== Staphylococcus aureus acpP, Acyl carrier protein ==

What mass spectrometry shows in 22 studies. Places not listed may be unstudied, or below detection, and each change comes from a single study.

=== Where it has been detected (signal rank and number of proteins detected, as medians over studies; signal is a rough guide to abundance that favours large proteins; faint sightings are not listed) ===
  cultured cells  #91 of 1300 (19 studies, middle half 35 to 150)

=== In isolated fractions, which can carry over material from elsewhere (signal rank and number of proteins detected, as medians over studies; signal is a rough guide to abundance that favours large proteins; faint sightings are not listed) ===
  cultured cells, cell surface  #16 of 540 (2 studies, 8 to 23)
  cultured cells, culture medium  #110 of 620 (3 studies, 97 to 160)

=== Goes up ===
  stationary phase vs exponential phase, in Staphylococcus aureus NCTC8325 cultures in Mueller-Hinton broth: 4.6× (n=4)
  stp deletion vs wild type, in Staphylococcus aureus cultures exposed to acidic DMEM: 2.3× (n=4)
  6 h vs 3 h of growth, in cells of Staphylococcus aureus USA300 LAC grown in TSB: 1.7× (n=4)
  16 h vs 3 h of growth, in cells of Staphylococcus aureus USA300 LAC grown in TSB: 2.6× (n=4)
  TiO2 nanotube surface vs plain 3D-printed titanium surface, in Staphylococcus aureus NCTC 8325 bacteria adhered to 3D-printed Ti-6Al-4V ELI surfaces for 8 h: 1.9× (n=3)

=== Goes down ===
  A549 cell infection environment vs TSB medium, in ciprofloxacin-resistant Staphylococcus aureus (strain NCTC 8325 background): 2.2× (n=3)
  growth on bovine serum vs growth on BHI, in Staphylococcus aureus JE2 (MRSA) cultures grown on agar: 4.3× (n=5)
  growth in milk vs growth on BHI, in Staphylococcus aureus JE2 (MRSA) cultures grown on agar: 5.5× (n=5)

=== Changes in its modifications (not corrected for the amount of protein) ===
  S74 phosphorylation (Q2FZ51): stp deletion vs wild type, in Staphylococcus aureus cultures exposed to acidic DMEM: 2.3× higher (n=4)
  S74 phosphorylation (Q2FZ51): stp deletion vs wild type, both at pH 5.5, in Staphylococcus aureus NCTC 8325 cells: 2.1× higher (n=4)
  T23 phosphorylation (Q2FZ51): stp deletion vs wild type, both at pH 5.5, in Staphylococcus aureus NCTC 8325 cells: 2× higher (n=4)
  T23 phosphorylation (Q2FZ51): acidic pH 5.5 vs pH 7.4, wild type, in Staphylococcus aureus NCTC 8325 cells: 2.6× higher (n=4)